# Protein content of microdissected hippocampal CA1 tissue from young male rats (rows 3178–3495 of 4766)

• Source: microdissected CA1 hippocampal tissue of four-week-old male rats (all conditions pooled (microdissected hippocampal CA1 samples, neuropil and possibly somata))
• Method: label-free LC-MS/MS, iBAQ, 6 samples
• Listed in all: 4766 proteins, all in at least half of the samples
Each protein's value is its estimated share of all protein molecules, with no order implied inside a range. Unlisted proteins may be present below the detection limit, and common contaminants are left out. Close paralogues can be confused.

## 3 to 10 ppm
gene_name	protein
A0A0G2K2F4	
Abcf2	ATP binding cassette subfamily F member 2
Abhd17b	Alpha/beta hydrolase domain-containing protein 17B
Acaca	Acetyl-CoA carboxylase 1
Acadm	Medium-chain specific acyl-CoA dehydrogenase, mitochondrial
Acads	Short-chain specific acyl-CoA dehydrogenase, mitochondrial
Acsl5	Long-chain-fatty-acid--CoA ligase 5
Agpat5	
Aida	Axin interactor, dorsalization-associated protein
Ak2	Adenylate kinase 2, mitochondrial
Akap1	A-kinase anchor protein 1, mitochondrial
Akap10	A-kinase anchoring protein 10
Akap8l	A-kinase anchoring protein 8 like
Alad	Delta-aminolevulinic acid dehydratase
Ankrd28	Ankyrin repeat domain 28
Arhgap21	Rho GTPase-activating protein 21
Arhgap5	Rho GTPase-activating protein 5
Arhgef1	Rho guanine nucleotide exchange factor 1
Arpin	Arpin
Arvcf	Splicing regulator ARVCF
Asl	Argininosuccinate lyase
Aspscr1	ASPSCR1 tether for SLC2A4, UBX domain containing
Atp13a1	Endoplasmic reticulum transmembrane helix translocase
Atrn	Attractin
Babam1	BRISC and BRCA1-A complex member 1
Bag4	BAG family molecular chaperone regulator 4
Bcap29	B-cell receptor-associated protein
Bcas2	Pre-mRNA-splicing factor SPF27
Bcr	Breakpoint cluster region protein
Becn1	Beclin-1
Bpgm	Phosphoglycerate mutase
Bsdc1	BSD domain containing 1
C2cd5	C2 calcium-dependent domain containing 5
Ca1	Carbonic anhydrase 1
Cab39l	Calcium binding protein 39-like
Castor2	Cytosolic arginine sensor for mTORC1 subunit 2
Cavin1	Caveolae-associated protein 1
Ccdc127	Coiled-coil domain-containing protein 127
Ccdc28a	Coiled-coil domain containing 28A
Ccdc92	Coiled-coil domain containing 92
Ccn3	CCN family member 3
Ccs	Copper chaperone for superoxide dismutase
Cdc26	Anaphase-promoting complex subunit CDC26
Cdh9	Cadherin 9
Cfap36	Cilia- and flagella-associated protein 36
Cfdp1	Craniofacial development protein 1
Chmp7	Charged multivesicular body protein 7
Ciao1	Probable cytosolic iron-sulfur protein assembly protein CIAO1
Clcn4	H(+)/Cl(-) exchange transporter 4
Clybl	Citramalyl-CoA lyase, mitochondrial
Cnot1	CCR4-NOT transcription complex, subunit 1
Commd7	COMM domain containing 7
Coq3	Ubiquinone biosynthesis O-methyltransferase, mitochondrial
Coq6	Ubiquinone biosynthesis monooxygenase COQ6, mitochondrial
Coq8a	Atypical kinase COQ8A, mitochondrial
Coro2a	Coronin
Cox15	Cox15 protein
Cpne2	Copine-2
Cstf2	Cleavage stimulation factor subunit 2
Ctbp2	C-terminal-binding protein 2
Cul4a	Cullin-4A
Cwc27	Spliceosome-associated protein CWC27 homolog
Cys1	Cystin 1
Cyth2	Cytohesin-2
Ddx42	ATP-dependent RNA helicase DDX42
Dennd10	DENN domain containing 10
Dgka	Diacylglycerol kinase alpha
Dgkq	Diacylglycerol kinase theta
Dnajc3	DnaJ homolog subfamily C member 3
Dnajc7	DnaJ homolog subfamily C member 7
Dock3	Dedicator of cyto-kinesis 3
Dock9	Dedicator of cytokinesis 9
Dpm1	Dolichol-phosphate mannosyltransferase subunit 1
Dpy19l3	Dpy-19 like C-mannosyltransferase 3
Dyrk1a	Dual specificity tyrosine-phosphorylation-regulated kinase 1A
Ecpas	Ecm29 proteasome adaptor and scaffold
Eefsec	
Efl1	Elongation factor-like GTPase 1
Efnb1	Ephrin-B1
Ehbp1	EH domain binding protein 1
Eif2b1	Translation initiation factor eIF2B subunit alpha
Eif2b3	Translation initiation factor eIF2B subunit gamma
Eif2b4	Translation initiation factor eIF2B subunit delta
Eif2b5	Translation initiation factor eIF2B subunit epsilon
Eif3m	Eukaryotic translation initiation factor 3 subunit M
Eif4e2	Eukaryotic translation initiation factor 4E type 2
Eif5b	Eukaryotic translation initiation factor 5B
Elavl2	ELAV-like protein 2
Elmo1	Engulfment and cell motility 1
Ergic3	Endoplasmic reticulum-Golgi intermediate compartment protein
Etl4	Enhancer trap locus 4
Fam210a	Protein FAM210A
Fam3c	Protein FAM3C
Fibcd1	Fibrinogen C domain containing 1
Fkbp15	Peptidyl-prolyl cis-trans isomerase
Fmr1	Fragile X messenger ribonucleoprotein 1
Fubp3	MAP2 RNA trans-acting protein 2
Fyttd1	UAP56-interacting factor
G6pc3	Glucose-6-phosphatase 3
Galm	Galactose mutarotase
Gar1	H/ACA ribonucleoprotein complex subunit 1
Gcn1	Stalled ribosome sensor GCN1
Golga2	Golgin subfamily A member 2
Gopc	Golgi-associated PDZ and coiled-coil motif-containing protein
Gpc4	Glypican 4
Gpcpd1	Glycerophosphocholine phosphodiesterase GPCPD1
Gpt2	alanine transaminase
Grip1	Glutamate receptor-interacting protein 1
Grk3	G protein-coupled receptor kinase
H2afy2	Core histone macro-H2A
Hace1	E3 ubiquitin-protein ligase HACE1
Hars2	histidine--tRNA ligase
Hddc3	Guanosine-3',5'-bis(diphosphate) 3'-pyrophosphohydrolase MESH1
Hdhd5	Haloacid dehalogenase like hydrolase domain containing 5
Hid1	HID1 domain containing
Hm13	MCTS family member 2
Hs1bp3	HCLS1-binding protein 3
Hspbp1	Hsp70-binding protein 1
Ica1	Islet cell autoantigen 1
Ide	Insulin-degrading enzyme
Ift22	Intraflagellar transport protein 22 homolog
Iglon5	IgLON family member 5
Itch	E3 ubiquitin-protein ligase
Itgav	Integrin subunit alpha V
Jph3	Junctophilin
Jph4	Junctophilin-4
Kcnab1	Voltage-gated potassium channel subunit beta-1
Kcnc3	Voltage-gated potassium channel KCNC3
Kdsr	3-ketodihydrosphingosine reductase
Larp1	La ribonucleoprotein 1, translational regulator
Lims1	LIM and senescent cell antigen-like-containing domain protein
Lnpep	Leucyl-cystinyl aminopeptidase
LOC100909715	
Lpcat1	Lysophosphatidylcholine acyltransferase 1
Lrfn4	Leucine-rich repeat and fibronectin type-III domain-containing protein 4
Lrrc40	Leucine rich repeat containing 40
Lrrc8a	Volume-regulated anion channel subunit LRRC8A
Luc7l	
Luc7l3	Luc7-like protein
Lyn	Tyrosine-protein kinase Lyn
Lyz1	Lysozyme C-1
Map3k20	Mitogen-activated protein kinase kinase kinase 20
Map4k3	Mitogen-activated protein kinase kinase kinase kinase 3
Mapk9	Mitogen-activated protein kinase 9
Mast3	non-specific serine/threonine protein kinase
Matn4	Matrilin 4
Mfsd4a	Major facilitator superfamily domain-containing protein 4A
Mfsd6	Major facilitator superfamily domain-containing protein 6
Mindy2	Ubiquitin carboxyl-terminal hydrolase
Mllt11	Protein AF1q
Mprip	Myosin phosphatase Rho interacting protein
Mrpl4	Large ribosomal subunit protein uL4m
Mrpl40	Large ribosomal subunit protein mL40
Mrpl41	Large ribosomal subunit protein mL41
Mrps11	Mitochondrial ribosomal protein S11
Mrps23	Small ribosomal subunit protein mS23
Mrps25	Small ribosomal subunit protein mS25
Msi2	Musashi RNA-binding protein 2
Mta1	Metastasis-associated protein MTA1
Mug1/Mug2	Murinoglobulin-1
Mycbp	
Myh11	Myosin-11
Naa30	N-alpha-acetyltransferase 30
Naga	Alpha-N-acetylgalactosaminidase
Ncoa7	Nuclear receptor coactivator 7
Nectin3	Nectin cell adhesion molecule 3
Nf1	Neurofibromin 1
Nipsnap3b	Nipsnap homolog 3A (C. elegans)
Nlgn1	Neuroligin-1
Nolc1	Nucleolar and coiled-body phosphoprotein 1
Nrdc	Nardilysin
Nrxn2	Neurexin-2
Nub1	Negative regulator of ubiquitin-like proteins 1
Nudt5	ADP-sugar pyrophosphatase
Nup62	Nuclear pore glycoprotein p62
Nyap2	Neuronal tyrosine-phosphorylated phosphoinositide-3-kinase adaptor 2
Ormdl3	ORM1-like protein 3
Osbpl2	Oxysterol-binding protein
Osbpl6	Oxysterol-binding protein
Oscp1	Protein OSCP1
Osgep	tRNA N6-adenosine threonylcarbamoyltransferase
Oxa1l	OXA1L, mitochondrial inner membrane protein
P4htm	Transmembrane prolyl 4-hydroxylase
Pacs2	Phosphofurin acidic cluster sorting protein 2
Padi2	Protein-arginine deiminase type-2
Papss1	Bifunctional 3'-phosphoadenosine 5'-phosphosulfate synthase 1
Patl1	Protein PAT1 homolog 1
Pcbd2	Thioredoxin domain containing 15
Pdcl3	Phosducin-like protein 3
Pde1b	Dual specificity calcium/calmodulin-dependent 3',5'-cyclic nucleotide phosphodiesterase 1B
Pde4a	3',5'-cyclic-AMP phosphodiesterase 4A
Pdlim4	PDZ and LIM domain protein 4
Pdzd2	PDZ domain-containing protein 2
Pelo	Protein pelota homolog
Pex11b	Peroxisomal biogenesis factor 11 beta
Phkb	Phosphorylase b kinase regulatory subunit
Pigk	
Pik3r2	
Pitpnb	Phosphatidylinositol transfer protein beta isoform
Plekhg5	Pleckstrin homology domain-containing family G member 5
Plxnb2	Plexin B2
Pnma8b	PNMA family member 8B
Poldip3	Polymerase delta-interacting protein 3
Pomgnt2	Protein O-linked-mannose beta-1,4-N-acetylglucosaminyltransferase 2
Ppcdc	Phosphopantothenoylcysteine decarboxylase
Ppil3	Peptidyl-prolyl cis-trans isomerase-like 3
Ppp3cc	Serine/threonine-protein phosphatase
Ppp4c	Serine/threonine-protein phosphatase 4 catalytic subunit
Ppp6r1	
Prex1	Phosphatidylinositol-3,4,5-trisphosphate-dependent Rac exchange factor 1
Psmg3	Proteasome assembly chaperone 3
Ptcd3	Small ribosomal subunit protein mS39
Pten	Phosphatidylinositol 3,4,5-trisphosphate 3-phosphatase and dual-specificity protein phosphatase PTEN
Ptpmt1	Phosphatidylglycerophosphatase and protein-tyrosine phosphatase 1
Ptpre	Receptor-type tyrosine-protein phosphatase epsilon
R3hdm1	R3H domain containing 1
Ralbp1	RalA-binding protein 1
Rbsn	Rabenosyn, RAB effector
Reps1	RALBP1 associated Eps domain containing 1
Ripor1	Rho family-interacting cell polarization regulator 1
Rlbp1	Retinaldehyde-binding protein 1
Rprd1a	Regulation of nuclear pre-mRNA domain-containing protein 1A
Rtca	RNA 3'-terminal phosphate cyclase
Scg3	Secretogranin-3
Scyl2	SCY1-like protein 2
Sec11c	Signal peptidase complex catalytic subunit SEC11C
Sec16a	Protein transport protein sec16
Sec24a	SEC24 homolog A, COPII coat complex component
Sec63	Translocation protein SEC63 homolog
Serpina1	Alpha-1-antiproteinase
Serpini1	Neuroserpin
Sf3b4	Splicing factor 3B subunit 4
Sfr1	Swi5-dependent recombination DNA repair protein 1 homolog
Sh3kbp1	SH3 domain-containing kinase-binding protein 1
Shoc2	Leucine-rich repeat protein SHOC-2
Sidt1	SID1 transmembrane family member 1
Slc12a9	Solute carrier family 12 member 9
Slc16a7	Monocarboxylate transporter 2
Slc1a1	Excitatory amino acid transporter 3
Slc22a23	Solute carrier family 22 member 23
Slc25a18	Mitochondrial glutamate carrier 2
Smarcb1	SWI/SNF-related matrix-associated actin-dependent regulator of chromatin subfamily B member 1
Smim26	Small integral membrane protein 26
Smn1	Survival motor neuron protein
Smndc1	Survival of motor neuron-related-splicing factor 30
Sms	Spermine synthase
Smu1	WD40 repeat-containing protein SMU1
Smyd5	Protein-lysine N-trimethyltransferase SMYD5
Snap23	Synaptosomal-associated protein 23
Snrnp200	U5 small nuclear ribonucleoprotein 200 kDa helicase
Snrpb2	Small nuclear ribonucleoprotein polypeptide B2
Snw1	SNW domain-containing protein 1
Snx16	Sorting nexin-16
Snx17	Sorting nexin-17
Snx7	RCG28719
Sphkap	A-kinase anchor protein SPHKAP
Spire1	Spire-type actin nucleation factor 1
Spock2	SPARC/osteonectin, cwcv and kazal like domains proteoglycan 2
Srpk1	SRSF protein kinase 1
Stambpl1	AMSH-like protease
Stk11	Serine/threonine-protein kinase STK11
Strip1	Striatin-interacting protein 1
Stx4	Syntaxin-4
Stxbp6	Syntaxin-binding protein 6
Sun1	Unc-84 homolog A (C. elegans)
Syt5	Synaptotagmin-5
Tamalin	General receptor for phosphoinositides 1-associated scaffold protein
Taok2	Serine/threonine-protein kinase TAO2
Tars2	Threonine--tRNA ligase, mitochondrial
Tars3	threonine--tRNA ligase
Tbcel	Tubulin-specific chaperone cofactor E-like protein
Tcerg1	Transcription elongation regulator 1
Tenm4	Teneurin transmembrane protein 4
Thsd7a	Thrombospondin type-1 domain-containing protein 7A
Thumpd1	THUMP domain-containing protein 1
Tkfc	Triokinase/FMN cyclase
Tln1	Talin 1
Tm9sf4	Transmembrane 9 superfamily member 4
Tmed4	Transmembrane p24 trafficking protein 4
Tmed8	
Tmeff2	Transmembrane protein with EGF-like and two follistatin-like domains 2
Tmem120a	Transmembrane protein 120A
Tmod1	Tropomodulin-1
Tor1aip1	Torsin-1A-interacting protein 1
Tp53bp1	TP53-binding protein 1
Tpk1	Thiamine pyrophosphokinase
Tppp3	Tubulin polymerization-promoting protein family member 3
Tpr	Nucleoprotein TPR
Trappc12	Trafficking protein particle complex subunit 12
Trip11	Thyroid hormone receptor interactor 11
Tsnax	Translin-associated protein X
Tspan9	Tetraspanin
Ttc19	Tetratricopeptide repeat protein 19, mitochondrial
Ube2e3	E2 ubiquitin-conjugating enzyme
Ube3c	Ubiquitin-protein ligase E3C
Ube4a	Ubiquitin conjugation factor E4 A
Ubl5	Ubiquitin-like protein 5
Ubr1	E3 ubiquitin-protein ligase
Ubtd2	Ubiquitin domain containing 2
Ubxn1	UBX domain-containing protein 1
Unc5a	Netrin receptor UNC5A
Uqcc1	Ubiquinol-cytochrome c reductase complex assembly factor 1
Usp32	Ubiquitin carboxyl-terminal hydrolase
Vps18	Vacuolar protein sorting-associated protein 18 homolog
Vps33a	Vacuolar protein sorting-associated protein 33A
Vwa8	von Willebrand factor A domain-containing protein 8
Washc2c	WASH complex subunit 2C
Wdfy3	WD repeat and FYVE domain-containing protein 3
Wdr11	WD repeat domain 11
Wdr20	WD repeat-containing protein 20
Wnk1	Serine/threonine-protein kinase WNK1
Wsb2	WD repeat and SOCS box-containing protein 2
Xkr4	XK-related protein 4
Yme1l1	ATP-dependent zinc metalloprotease YME1L1
Ythdf1	YTH domain-containing family protein
Zdhhc23	Palmitoyltransferase ZDHHC23
Zfp37	
Zmpste24	CAAX prenyl protease